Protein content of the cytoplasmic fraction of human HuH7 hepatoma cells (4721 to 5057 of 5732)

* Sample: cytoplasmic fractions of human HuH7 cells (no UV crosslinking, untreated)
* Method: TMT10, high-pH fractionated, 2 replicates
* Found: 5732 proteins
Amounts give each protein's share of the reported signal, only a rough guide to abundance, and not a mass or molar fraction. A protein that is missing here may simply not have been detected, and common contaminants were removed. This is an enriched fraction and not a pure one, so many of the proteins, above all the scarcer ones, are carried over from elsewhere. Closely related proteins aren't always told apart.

* C15ORF40 – UPF0235 protein C15orf40 — 25 ppm
* USP48 – Ubiquitin carboxyl-terminal hydrolase 48 — 25 ppm, known location: cytoplasm and nucleus
* PRPF38A – Pre-mRNA-splicing factor 38A — 25 ppm, known location: nucleus
* KBTBD8 – Kelch repeat and BTB domain-containing protein 8 — 25 ppm, known location: cytoplasm and cytoskeleton
* NADK – NAD kinase — 25 ppm
* POLE2 – DNA polymerase epsilon subunit 2 — 25 ppm, known location: nucleus
* UBE2G1 – Ubiquitin-conjugating enzyme E2 G1 — 25 ppm
* CTAGE1 – cTAGE family member 2 — 25 ppm, known location: membrane
* ZNHIT2 – Zinc finger HIT domain-containing protein 2 — 25 ppm
* THBS4 – Thrombospondin-4 — 24 ppm
* EIF2AK1 – Eukaryotic translation initiation factor 2-alpha kinase 1 — 24 ppm
* RGS10 – Regulator of G-protein signaling 10 — 24 ppm, known location: cytoplasm and cytosol
* CERS5 – Ceramide synthase 5 — 24 ppm, known location: endoplasmic reticulum
* POMGNT2 – Protein O-linked-mannose beta-1,4-N-acetylglucosaminyltransferase 2 — 24 ppm, known location: endoplasmic reticulum
* MBD3 – Methyl-CpG binding domain protein 3, isoform CRA_b — 24 ppm
* SLC43A1 – Large neutral amino acids transporter small subunit 3 — 24 ppm
* STIL – SCL-interrupting locus protein — 24 ppm
* NFIC – Nuclear factor 1 C-type — 24 ppm, known location: nucleus
* CNOT7 – CCR4-NOT transcription complex subunit 7 — 24 ppm, known location: nucleus and cytoplasm
* TMEM199 – Transmembrane protein 199 — 24 ppm
* MAU2 – MAU2 chromatid cohesion factor homolog — 24 ppm, known location: nucleus and nucleoplasm
* MLST8 – Target of rapamycin complex subunit LST8 — 24 ppm
* PUM2 – Pumilio homolog 2 — 24 ppm, known location: cytoplasm and cytoplasmic granule
* IER3IP1 – Immediate early response 3-interacting protein 1 — 24 ppm, known location: endoplasmic reticulum
* TRAPPC4 – Trafficking protein particle complex subunit 4 — 24 ppm
* ZNF724 – Zinc finger protein 724 — 24 ppm, known location: nucleus
* METTL6 – tRNA N(3)-cytidine methyltransferase METTL6 — 24 ppm, known location: cytoplasm and nucleus
* EIF1B – Eukaryotic translation initiation factor 1b — 24 ppm
* NUP35 – Nucleoporin NUP35 — 24 ppm, known location: nucleus and nuclear pore complex
* SCRN3 – Secernin-3 — 24 ppm
* C19orf47 – Uncharacterized protein C19orf47 — 24 ppm
* LRRC8E – Volume-regulated anion channel subunit LRRC8E — 24 ppm, known location: cell membrane and endoplasmic reticulum
* VPS54 – Vacuolar protein sorting-associated protein 54 — 24 ppm, known location: Golgi and membrane
* MICAL1 – [F-actin]-monooxygenase MICAL1 — 24 ppm, known location: cytoplasm and cytoskeleton
* GBP1 – Guanylate-binding protein 1 — 24 ppm, known location: cytoplasmic vesicle membrane and Golgi
* DDX10 – Probable ATP-dependent RNA helicase DDX10 — 24 ppm
* TBL3 – Transducin beta-like protein 3 — 24 ppm
* TMEM179B – Transmembrane protein 179B — 24 ppm, known location: membrane
* GABARAPL2 – Gamma-aminobutyric acid receptor-associated protein-like 2 — 24 ppm, known location: cytoplasmic vesicle and autophagosome
* MRPS12 – Small ribosomal subunit protein uS12m — 24 ppm, known location: mitochondrion
* MYORG – Myogenesis-regulating glycosidase — 24 ppm, known location: nucleus and endoplasmic reticulum
* ACTR1B – Beta-centractin — 24 ppm, known location: cytoplasm and cytoskeleton
* CHAF1A – Chromatin assembly factor 1 subunit A — 24 ppm, known location: nucleus
* MAPRE3 – Microtubule-associated protein RP/EB family member 3 — 24 ppm, known location: cytoplasm and cytoskeleton
* ARHGAP11A – Rho GTPase-activating protein 11A — 24 ppm
* PUSL1 – tRNA pseudouridine synthase-like 1 — 24 ppm
* CSPG4 – Chondroitin sulfate proteoglycan 4 — 24 ppm, known location: cell membrane and apical cell membrane
* IBA57 – Iron-sulfur cluster assembly factor IBA57, mitochondrial — 24 ppm, known location: mitochondrion
* TUBB4A – Tubulin beta-4A chain — 24 ppm
* HMGN2 – Non-histone chromosomal protein HMG-17 — 24 ppm, known location: nucleus and cytoplasm
* PMS2 – Mismatch repair endonuclease PMS2 — 24 ppm, known location: nucleus
* MEF2D – Myocyte-specific enhancer factor 2D — 24 ppm, known location: nucleus
* USP36 – Ubiquitin carboxyl-terminal hydrolase 36 — 24 ppm
* ORC4 – Origin recognition complex subunit 4 — 24 ppm, known location: nucleus
* RELL1 – RELT-like protein 1 — 24 ppm
* MAPKAPK3 – MAP kinase-activated protein kinase 3 — 24 ppm, known location: nucleus and cytoplasm
* NDUFA5 – NADH dehydrogenase [ubiquinone] 1 alpha subcomplex subunit 5 — 24 ppm, known location: mitochondrion
* ERCC6 – DNA excision repair protein ERCC-6 — 24 ppm
* FOXO1 – Forkhead box protein O1 — 24 ppm, known location: cytoplasm and nucleus
* MORC3 – MORC family CW-type zinc finger protein 3 — 24 ppm, known location: nucleus and nucleoplasm
* VIRMA – Protein virilizer homolog — 24 ppm, known location: nucleus and nucleoplasm
* SALL2 – Sal-like protein 2 — 24 ppm, known location: nucleus
* PIP4P1 – Type 1 phosphatidylinositol 4,5-bisphosphate 4-phosphatase — 24 ppm, known location: late endosome membrane and lysosome
* NGDN – Neuroguidin — 23 ppm
* HECTD4 – Probable E3 ubiquitin-protein ligase HECTD4 — 23 ppm
* NIP7 – 60S ribosome subunit biogenesis protein NIP7 homolog — 23 ppm
* TUBGCP6 – Gamma-tubulin complex component 6 — 23 ppm, known location: cytoplasm and cytoskeleton
* RNF185 — 23 ppm
* DNAJC25 – DnaJ homolog subfamily C member 25 — 23 ppm, known location: membrane
* CUEDC2 – CUE domain-containing protein 2 — 23 ppm, known location: cytoplasm and nucleus
* PDRG1 – p53 and DNA damage-regulated protein 1 — 23 ppm, known location: cytoplasm
* TRUB2 – Pseudouridylate synthase TRUB2, mitochondrial — 23 ppm, known location: mitochondrion
* MAPK8 – Mitogen-activated protein kinase 8 — 23 ppm, known location: cytoplasm and nucleus
* KMT2A – Histone-lysine N-methyltransferase 2A — 23 ppm, known location: nucleus
* CASP10 – Caspase-10 — 23 ppm
* MRPS24 – Small ribosomal subunit protein uS3m — 23 ppm, known location: mitochondrion
* PPIH – Peptidyl-prolyl cis-trans isomerase — 23 ppm
* MRPL23 – 39S ribosomal protein L23, mitochondrial — 23 ppm
* RAB29 – Ras-related protein Rab-7L1 — 23 ppm, known location: cell membrane and cytoplasm
* ATG13 – Autophagy-related protein 13 — 23 ppm, known location: cytoplasm and cytosol
* CWC15 – Spliceosome-associated protein CWC15 homolog — 23 ppm, known location: nucleus
* PEX10 – Peroxisome biogenesis factor 10 — 23 ppm
* LLPH – Protein LLP homolog — 23 ppm, known location: nucleus and nucleolus
* PUM3 – Pumilio homolog 3 — 23 ppm, known location: nucleus and nucleolus
* THOC1 – THO complex subunit 1 — 23 ppm
* GCAT – 2-amino-3-ketobutyrate coenzyme A ligase, mitochondrial — 23 ppm, known location: mitochondrion and nucleus
* CDC7 – Cell division cycle 7-related protein kinase — 23 ppm, known location: nucleus
* BPHL – Serine hydrolase BPHL — 23 ppm, known location: mitochondrion
* RAB9A – Ras-related protein Rab-9A — 23 ppm, known location: cell membrane and endoplasmic reticulum
* TAF7 – Transcription initiation factor TFIID subunit 7 — 23 ppm, known location: nucleus
* TLDC1 – TLD domain-containing protein 1 — 23 ppm
* HPS6 – BLOC-2 complex member HPS6 — 23 ppm, known location: microsome membrane and cytoplasm
* SERINC5 – Serine incorporator 5 — 23 ppm
* YIPF1 – Protein YIPF — 23 ppm
* UBE2J2 – Ubiquitin-conjugating enzyme E2 J2 — 23 ppm
* TNRC6B – Trinucleotide repeat-containing gene 6B protein — 23 ppm, known location: cytoplasm and p-body
* COQ8A – Atypical kinase COQ8A, mitochondrial — 23 ppm, known location: mitochondrion
* PTP4A2 – Protein tyrosine phosphatase type IVA 2 — 23 ppm, known location: cell membrane and early endosome
* EXT2 – Exostosin-2 — 23 ppm, known location: Golgi and endoplasmic reticulum
* NSMAF – Protein FAN — 23 ppm
* LIPC – Hepatic triacylglycerol lipase — 23 ppm
* ATN1 – Atrophin-1 — 23 ppm, known location: nucleus and cytoplasm
* NDUFAF7 – Protein arginine methyltransferase NDUFAF7, mitochondrial — 23 ppm, known location: mitochondrion
* PTDSS2 – Phosphatidylserine synthase 2 — 23 ppm, known location: endoplasmic reticulum
* SAP30 – Histone deacetylase complex subunit SAP30 — 23 ppm, known location: nucleus
* LMTK2 – Serine/threonine-protein kinase LMTK2 — 23 ppm, known location: membrane
* LSM7 – U6 snRNA-associated Sm-like protein LSm7 — 23 ppm, known location: nucleus
* MSI2 – RNA-binding protein Musashi homolog 2 — 23 ppm, known location: cytoplasm
* HPCAL1 – Hippocalcin-like protein 1 — 23 ppm, known location: membrane
* TMA16 – Translation machinery-associated protein 16 — 23 ppm
* BRD4 – Bromodomain-containing protein 4 — 23 ppm, known location: nucleus and chromosome
* PAFAH2 – Platelet-activating factor acetylhydrolase 2, cytoplasmic — 23 ppm, known location: cytoplasm and membrane
* MMGT1 – ER membrane protein complex subunit 5 — 23 ppm, known location: endoplasmic reticulum and Golgi
* CTIF – CBP80/20-dependent translation initiation factor — 23 ppm, known location: cytoplasm and perinuclear region
* GINS4 – DNA replication complex GINS protein SLD5 — 23 ppm, known location: nucleus and chromosome
* ALG10 – Dol-P-Glc:Glc(2)Man(9)GlcNAc(2)-PP-Dol alpha-1,2-glucosyltransferase — 23 ppm, known location: endoplasmic reticulum
* FBXO9 – F-box only protein 9 — 23 ppm, known location: cytoplasm
* KTI12 – Protein KTI12 homolog — 22 ppm
* ODR4 – Protein odr-4 homolog — 22 ppm, known location: membrane
* ERO1B – ERO1-like protein beta — 22 ppm, known location: endoplasmic reticulum
* SH3RF1 – E3 ubiquitin-protein ligase SH3RF1 — 22 ppm, known location: cytoplasm and perinuclear region
* USP32 – Ubiquitin carboxyl-terminal hydrolase 32 — 22 ppm, known location: Golgi
* HSCB – Iron-sulfur cluster co-chaperone protein HscB — 22 ppm, known location: cytoplasm and mitochondrion
* PSEN1 – Presenilin-1 — 22 ppm, known location: endoplasmic reticulum and Golgi
* TAMM41 – Phosphatidate cytidylyltransferase, mitochondrial — 22 ppm, known location: mitochondrion
* KGD4 – Alpha-ketoglutarate dehydrogenase component 4 — 22 ppm, known location: mitochondrion
* DVL3 – Segment polarity protein dishevelled homolog DVL-3 — 22 ppm, known location: cytoplasm
* SRGAP2 – SLIT-ROBO Rho GTPase-activating protein 2 — 22 ppm, known location: cell membrane and cell projection
* CEBPZ – CCAAT/enhancer-binding protein zeta — 22 ppm
* RRP1B – Ribosomal RNA processing protein 1 homolog B — 22 ppm, known location: nucleus and nucleolus
* DCP2 – m7GpppN-mRNA hydrolase — 22 ppm
* SF3B6 – Splicing factor 3B subunit 6 — 22 ppm, known location: nucleus
* PEF1 – Peflin — 22 ppm, known location: cytoplasm and endoplasmic reticulum
* FOXRED2 – FAD-dependent oxidoreductase domain-containing protein 2 — 22 ppm, known location: endoplasmic reticulum
* TMEM70 – Transmembrane protein 70, mitochondrial — 22 ppm, known location: mitochondrion
* POLE3 – DNA polymerase epsilon subunit 3 — 22 ppm, known location: nucleus
* MPP2 – MAGUK p55 subfamily member 2 — 22 ppm
* COQ9 – Ubiquinone biosynthesis protein COQ9, mitochondrial — 22 ppm
* MFSD8 – Major facilitator superfamily domain-containing protein 8 — 22 ppm
* DPYD – Dihydropyrimidine dehydrogenase [NADP(+)] — 22 ppm, known location: cytoplasm
* STRBP – Spermatid perinuclear RNA-binding protein — 22 ppm, known location: cytoplasm
* PANK3 – Pantothenate kinase 3 — 22 ppm, known location: cytoplasm
* DHRS1 – Dehydrogenase/reductase SDR family member 1 — 22 ppm, known location: endoplasmic reticulum
* LAMTOR1 – Ragulator complex protein LAMTOR1 — 22 ppm
* NOC3L – Nucleolar complex protein 3 homolog — 22 ppm, known location: nucleus and nucleolus
* CLDND1 – Claudin domain-containing protein 1 — 22 ppm
* TAB3 – TAK1-binding protein 3, isoform CRA_c — 22 ppm
* ATG2B – Autophagy-related protein 2 homolog B — 22 ppm, known location: preautophagosomal structure membrane and lipid droplet
* GREB1L – GREB1-like protein — 22 ppm, known location: membrane
* THOC5 – THO complex subunit 5 — 22 ppm, known location: nucleus and cytoplasm
* PICK1 – PRKCA-binding protein — 22 ppm
* ZNF507 – ZNF507 protein — 22 ppm
* FAN1 – Fanconi-associated nuclease 1 — 21 ppm
* ZNHIT3 – Zinc finger HIT domain-containing protein 3 — 21 ppm, known location: cytoplasm and nucleus
* TMC6 – Transmembrane channel-like protein 6 — 21 ppm, known location: endoplasmic reticulum and Golgi
* CHCHD4 – Mitochondrial intermembrane space import and assembly protein 40 — 21 ppm, known location: mitochondrion
* RBCK1 – HCG2019817, isoform CRA_d — 21 ppm
* RGN – Regucalcin — 21 ppm, known location: cytoplasm
* PPM1H – Protein phosphatase 1H — 21 ppm, known location: nucleus and cytoplasm
* CCDC137 – Coiled-coil domain-containing protein 137 — 21 ppm
* TBC1D22B – TBC1 domain family member 22B — 21 ppm
* AAMDC – Mth938 domain-containing protein — 21 ppm
* CEP250 – Centrosome-associated protein CEP250 — 21 ppm, known location: cytoplasm and perinuclear region
* STX17 – Syntaxin-17 — 21 ppm
* CXXC1 – CXXC-type zinc finger protein 1 — 21 ppm, known location: nucleus
* GTF3A – Transcription factor IIIA — 21 ppm
* OTUD5 – OTU domain-containing protein 5 — 21 ppm, known location: nucleus
* TTC9C – Tetratricopeptide repeat protein 9C — 21 ppm
* NUPL2 – Nucleoporin-like protein 2 — 21 ppm
* TPD52 – Tumor protein D52 — 21 ppm
* PDPK1 – 3-phosphoinositide-dependent protein kinase 1 — 21 ppm
* PYGO2 – Pygopus homolog 2 — 21 ppm, known location: nucleus
* STEAP3 – Metalloreductase STEAP3 — 21 ppm, known location: endosome membrane
* NCAPH2 – Condensin-2 complex subunit H2 — 21 ppm
* CCM2 – Cerebral cavernous malformations 2 protein — 21 ppm
* GLCCI1 – Glucocorticoid-induced transcript 1 protein — 21 ppm
* ANGPTL3 – Angiopoietin-related protein 3 — 21 ppm, known location: secreted and cell projection
* MCUR1 – Mitochondrial calcium uniporter regulator 1 — 21 ppm, known location: mitochondrion
* CASTOR2 – Cytosolic arginine sensor for mTORC1 subunit 2 — 21 ppm, known location: cytoplasm and cytosol
* MARCHF7 – E3 ubiquitin-protein ligase MARCHF7 — 21 ppm, known location: cytoplasm
* CCNDBP1 – Cyclin-D1-binding protein 1 — 21 ppm, known location: cytoplasm and nucleus
* SCGN – Secretagogin — 21 ppm, known location: cytoplasm and secreted
* GRPEL2 – GrpE protein homolog 2, mitochondrial — 21 ppm, known location: mitochondrion
* ALG2 – Alpha-1,3/1,6-mannosyltransferase ALG2 — 21 ppm, known location: endoplasmic reticulum
* MPG – DNA-3-methyladenine glycosylase — 21 ppm
* SAPCD2 – Suppressor APC domain-containing protein 2 — 21 ppm, known location: cytoplasm and nucleus
* ATF6B – Cyclic AMP-dependent transcription factor ATF-6 beta — 21 ppm, known location: endoplasmic reticulum and nucleus
* KCTD7 – BTB/POZ domain-containing protein KCTD7 — 21 ppm, known location: cell membrane and cytoplasm
* ZNHIT1 – Zinc finger HIT domain-containing protein 1 — 21 ppm, known location: nucleus
* A0A024R341 – Ngg1 interacting factor 3 like 1 binding protein 1, isoform CRA_b — 21 ppm
* PANK1 – Pantothenate kinase 1 — 21 ppm, known location: cytoplasm and nucleus
* DHX32 – Putative pre-mRNA-splicing factor ATP-dependent RNA helicase DHX32 — 21 ppm, known location: nucleus and mitochondrion
* RHBDF2 – Inactive rhomboid protein 2 — 21 ppm, known location: endoplasmic reticulum and cell membrane
* LYRM2 – LYR motif-containing protein 2 — 21 ppm
* FHIP2A – FHF complex subunit HOOK interacting protein 2A — 21 ppm
* ERBB2 – Receptor protein-tyrosine kinase — 21 ppm
* CHCHD1 – Small ribosomal subunit protein mS37 — 21 ppm, known location: mitochondrion and nucleus
* MINK1 – Misshapen-like kinase 1 — 21 ppm, known location: cytoplasm and postsynaptic density
* CABLES1 – CDK5 and ABL1 enzyme substrate 1 — 21 ppm, known location: nucleus and cytoplasm
* SREBF1 – Sterol regulatory element-binding protein 1 — 21 ppm
* SLC44A1 – Choline transporter-like protein 1 — 21 ppm, known location: cell membrane and mitochondrion
* SULT1C4 – Sulfotransferase 1C4 — 21 ppm, known location: cytoplasm and cytosol
* MED23 – Mediator of RNA polymerase II transcription subunit 23 — 21 ppm
* CSNK1D – Casein kinase I isoform delta — 21 ppm
* RRN3 – RNA polymerase I-specific transcription initiation factor RRN3 — 20 ppm
* ESPN – Espin — 20 ppm
* ZFYVE26 – Zinc finger FYVE domain-containing protein 26 — 20 ppm
* MRS2 – Magnesium transporter MRS2 homolog, mitochondrial — 20 ppm, known location: mitochondrion
* MAP3K11 – Mitogen-activated protein kinase kinase kinase 11 — 20 ppm, known location: cytoplasm and cytoskeleton
* SCAF1 – Splicing factor, arginine/serine-rich 19 — 20 ppm, known location: nucleus
* VAMP3 – Vesicle-associated membrane protein 3 — 20 ppm, known location: early endosome membrane and recycling endosome membrane
* ZMYM2 – Zinc finger MYM-type protein 2 — 20 ppm, known location: nucleus
* RAB30 – Ras-related protein Rab-30 — 20 ppm, known location: membrane and Golgi
* UBE2J1 – Ubiquitin-conjugating enzyme E2 J1 — 20 ppm, known location: endoplasmic reticulum
* NAA11 – N-alpha-acetyltransferase 11 — 20 ppm, known location: cytoplasm and nucleus
* ZFAND6 – AN1-type zinc finger protein 6 — 20 ppm, known location: cytoplasm
* SFXN2 – Sideroflexin-2 — 20 ppm, known location: mitochondrion
* MOCOS – Molybdenum cofactor sulfurase — 20 ppm
* NAT14 – Probable N-acetyltransferase 14 — 20 ppm, known location: membrane
* PLA2G15 – Lysosomal phospholipase A and acyltransferase — 20 ppm, known location: lysosome and secreted
* RDH13 – Retinol dehydrogenase 13 — 20 ppm, known location: mitochondrion
* TARBP2 – RISC-loading complex subunit TARBP2 — 20 ppm, known location: cytoplasm and perinuclear region
* PXMP2 – Peroxisomal membrane protein 2 — 20 ppm, known location: peroxisome
* DNMBP – Dynamin-binding protein — 20 ppm, known location: cytoplasm and Golgi
* DUS2 – tRNA-dihydrouridine(20) synthase [NAD(P)+]-like — 20 ppm, known location: cytoplasm and endoplasmic reticulum
* PCNT – Pericentrin — 20 ppm, known location: cytoplasm and cytoskeleton
* ASMTL – Probable bifunctional dTTP/UTP pyrophosphatase/methyltransferase protein — 20 ppm
* FEM1B – Protein fem-1 homolog B — 20 ppm, known location: cytoplasm and nucleus
* CCDC59 – Thyroid transcription factor 1-associated protein 26 — 20 ppm, known location: nucleus
* MRPS25 – Small ribosomal subunit protein mS25 — 20 ppm, known location: mitochondrion
* KYAT1 – Cysteine conjugate-beta lyase cytoplasmic (Glutamine transaminase K, kyneurenine aminotransferase), isoform CRA_b — 20 ppm
* SPR – Sepiapterin reductase — 20 ppm, known location: cytoplasm
* TTF2 – Transcription termination factor 2 — 20 ppm, known location: cytoplasm and nucleus
* TUBGCP5 – Gamma-tubulin complex component — 20 ppm
* MMAA – MMAA protein — 20 ppm
* CYB5R2 – NADH-cytochrome b5 reductase 2 — 20 ppm
* TRMT61A – tRNA (adenine(58)-N(1))-methyltransferase catalytic subunit TRMT61A — 20 ppm, known location: nucleus
* ARG1 – Arginase-1 — 20 ppm, known location: cytoplasm and cytoplasmic granule
* FHIP2B – FHF complex subunit HOOK-interacting protein 2B — 20 ppm
* TRA2A – Transformer-2 protein homolog alpha — 20 ppm, known location: nucleus
* DNAJB9 – DnaJ homolog subfamily B member 9 — 20 ppm, known location: endoplasmic reticulum
* DDHD2 – Triacylglycerol hydrolase DDHD2 — 20 ppm, known location: cytoplasm and cytosol
* NDUFB4 – NADH dehydrogenase [ubiquinone] 1 beta subcomplex subunit 4 — 20 ppm, known location: mitochondrion
* THOC6 – THO complex subunit 6 — 20 ppm, known location: nucleus
* FN3K – Fructosamine-3-kinase — 20 ppm
* DGKK – Diacylglycerol kinase kappa — 20 ppm, known location: cell membrane
* SPRY4 – Protein sprouty homolog 4 — 20 ppm
* PPP1R2 – Protein phosphatase inhibitor 2 — 20 ppm
* CENPH – Centromere protein H — 19 ppm
* TRAPPC13 – Trafficking protein particle complex subunit 13 — 19 ppm
* RASSF1 – Ras association domain-containing protein 1 — 19 ppm, known location: cytoplasm and cytoskeleton
* YIPF5 – Protein YIPF5 — 19 ppm, known location: endoplasmic reticulum and Golgi
* MPDZ – Multiple PDZ domain protein — 19 ppm
* RBM42 – RNA-binding protein 42 — 19 ppm
* MPHOSPH9 – M-phase phosphoprotein 9 — 19 ppm, known location: cytoplasm and cytoskeleton
* TBPL1 – TATA box-binding protein-like 1 — 19 ppm, known location: cytoplasm and nucleus
* SLC20A1 – Sodium-dependent phosphate transporter 1 — 19 ppm, known location: cell membrane
* GRAMD4 – GRAM domain-containing protein 4 — 19 ppm, known location: mitochondrion and endoplasmic reticulum
* TNS1 – Tensin-1 — 19 ppm
* FAM20B – Glycosaminoglycan xylosylkinase — 19 ppm, known location: Golgi
* GAS2L1 – GAS2-like protein 1 — 19 ppm
* PIH1D1 – PIH1 domain-containing protein 1 — 19 ppm, known location: nucleus
* UBQLN4 – Ubiquilin-4 — 19 ppm, known location: nucleus and cytoplasm
* TAF12 – Transcription initiation factor TFIID subunit 12 — 19 ppm, known location: nucleus
* CCNK – Cyclin-K — 19 ppm, known location: nucleus
* KIAA0430 – Meiosis arrest female protein 1 — 19 ppm
* MRPL53 – Large ribosomal subunit protein mL53 — 19 ppm, known location: mitochondrion
* NMI – N-myc-interactor — 19 ppm, known location: cytoplasm and nucleus
* ABI2 – Abl interactor 2 — 19 ppm
* WDR6 – WD repeat-containing protein 6 — 19 ppm
* MRPL57 – Large ribosomal subunit protein mL63 — 19 ppm, known location: mitochondrion
* SNRPF – Small nuclear ribonucleoprotein F — 19 ppm, known location: cytoplasm and cytosol
* FBXO28 – F-box only protein 28 — 19 ppm, known location: chromosome and centromere
* RAB23 – Ras-related protein Rab-23 — 19 ppm, known location: cell membrane and cytoplasm
* MRPL27 – 39S ribosomal protein L27, mitochondrial — 19 ppm
* IGFBP2 – Insulin-like growth factor-binding protein 2 — 19 ppm
* NHEJ1 – Non-homologous end-joining factor 1 — 19 ppm
* KIAA0355 – Granule associated Rac and RHOG effector 1 — 19 ppm
* TMBIM1 – Protein lifeguard 3 — 19 ppm
* MTIF2 – Translation initiation factor IF-2, mitochondrial — 19 ppm, known location: mitochondrion
* STK3 – Serine/threonine-protein kinase 3 — 19 ppm, known location: cytoplasm and nucleus
* ARMC8 – Armadillo repeat-containing protein 8 — 19 ppm, known location: nucleus and cytoplasm
* SLC44A2 – Choline transporter-like protein 2 — 19 ppm, known location: cell membrane and mitochondrion
* CENPS – Centromere protein S — 19 ppm, known location: nucleus and chromosome
* SPC24 – Kinetochore protein Spc24 — 19 ppm
* DLC1 – Rho GTPase-activating protein 7 — 19 ppm, known location: cytoplasm and cell junction
* PSD3 – PH and SEC7 domain-containing protein 3 — 19 ppm
* TRIQK – Triple QxxK/R motif-containing protein — 19 ppm
* NT5C – 5'(3')-deoxyribonucleotidase, cytosolic type — 19 ppm
* EDEM1 – ER degradation-enhancing alpha-mannosidase-like protein 1 — 19 ppm, known location: endoplasmic reticulum
* HAUS2 – HAUS augmin-like complex subunit 2 — 19 ppm, known location: cytoplasm and cytoskeleton
* METTL17 – Ribosome assembly protein METTL17, mitochondrial — 19 ppm, known location: mitochondrion
* STK38 – Serine/threonine-protein kinase 38 — 19 ppm, known location: nucleus and cytoplasm
* ASAP3 – Arf-GAP with SH3 domain, ANK repeat and PH domain-containing protein 3 — 19 ppm, known location: cytoplasm
* DNAJC17 – DnaJ homolog subfamily C member 17 — 19 ppm, known location: cytoplasm and nucleus
* TBC1D22A – TBC1 domain family member 22A — 19 ppm
* SCRN2 – Secernin-2 — 19 ppm
* RRP36 – Ribosomal RNA processing protein 36 homolog — 19 ppm, known location: nucleus and nucleolus
* CDH13 – Cadherin-13 — 19 ppm
* MAP2K6 – Dual specificity mitogen-activated protein kinase kinase 6 — 19 ppm, known location: nucleus and cytoplasm
* ITPK1 – Inositol 1,3,4-triphosphate 5/6 kinase, isoform CRA_c — 19 ppm
* EPB41L4B – Band 4.1-like protein 4B — 19 ppm, known location: cytoplasm and cell junction
* GSDMA – Gasdermin-A — 19 ppm, known location: cytoplasm and perinuclear region
* FAM193B – Protein FAM193B — 19 ppm
* MKL1 – MKL/myocardin-like protein 1 — 19 ppm
* NRF1 – Nuclear respiratory factor 1 — 19 ppm, known location: nucleus
* SPATA20 – Spermatogenesis-associated protein 20 — 19 ppm
* ABHD14B – Protein ABHD14B — 19 ppm
* SNRPD1 – Small nuclear ribonucleoprotein Sm D1 — 19 ppm, known location: cytoplasm and cytosol
* ERI3 – ERI1 exoribonuclease 3 — 19 ppm
* DCAF4L2 – DDB1- and CUL4-associated factor 4-like protein 2 — 19 ppm
* HTRA2 – Serine protease HTRA2, mitochondrial — 19 ppm
* DOCK1 – Dedicator of cytokinesis protein 1 — 18 ppm
* GLTP – Glycolipid transfer protein — 18 ppm
* TRMT112 – Multifunctional methyltransferase subunit TRM112-like protein — 18 ppm
* SFXN3 – Sideroflexin — 18 ppm
* MTFR1 – Mitochondrial fission regulator 1 — 18 ppm
* COQ6 – Ubiquinone biosynthesis monooxygenase COQ6, mitochondrial — 18 ppm
* SLC2A13 – Proton myo-inositol cotransporter — 18 ppm, known location: cell membrane
* SLC25A44 – Solute carrier family 25 member 44 — 18 ppm
* ERG28 – Ergosterol biosynthetic protein 28 homolog — 18 ppm, known location: endoplasmic reticulum
* GSTM4 – Glutathione S-transferase Mu 4 — 18 ppm
* PDSS1 – All trans-polyprenyl-diphosphate synthase PDSS1 — 18 ppm, known location: mitochondrion
* MRPL49 – Large ribosomal subunit protein mL49 — 18 ppm, known location: mitochondrion
* AKAP11 – A-kinase anchor protein 11 — 18 ppm, known location: cytoplasm and cytoskeleton
* ECSIT – Evolutionarily conserved signaling intermediate in Toll pathway, mitochondrial — 18 ppm, known location: cytoplasm and nucleus
* MTMR3 – Myotubularin related protein 3, isoform CRA_e — 18 ppm
* SPTLC3 – Serine palmitoyltransferase 3 — 18 ppm, known location: endoplasmic reticulum
* LRRC28 – Leucine-rich repeat-containing protein 28 — 18 ppm
* CFAP20 – Cilia- and flagella-associated protein 20 — 18 ppm, known location: nucleus and cytoplasm
* AZI2 – 5-azacytidine-induced protein 2 — 18 ppm, known location: cytoplasm
* MRPS33 – Small ribosomal subunit protein mS33 — 18 ppm, known location: mitochondrion
* ANKRD13D – Ankyrin repeat domain-containing protein 13D — 18 ppm, known location: cell membrane and late endosome
* SFXN4 – Sideroflexin-4 — 18 ppm, known location: mitochondrion
* NMRAL1 – NmrA-like family domain-containing protein 1 — 18 ppm, known location: cytoplasm and perinuclear region
* VPS13B – Intermembrane lipid transfer protein VPS13B — 18 ppm, known location: recycling endosome membrane and cytoplasmic vesicle
* PSMG3 – Proteasome assembly chaperone 3 — 18 ppm